Title: Os02g0138000, Os02g0138000 protein, Oryza sativa

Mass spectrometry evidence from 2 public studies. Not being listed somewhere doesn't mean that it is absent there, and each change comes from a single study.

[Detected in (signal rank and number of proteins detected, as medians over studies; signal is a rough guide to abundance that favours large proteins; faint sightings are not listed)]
seed; rank 2500 of 6000 (1 study)

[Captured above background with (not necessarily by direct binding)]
pull-down from GPX1-overexpressing line vs wild type [pull-downs from native extracts of 2-week-old rice seedlings]: 11x (n=3)

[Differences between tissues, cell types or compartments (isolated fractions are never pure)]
seed vs leaf [Oryza sativa]: 3.4x higher (n=3)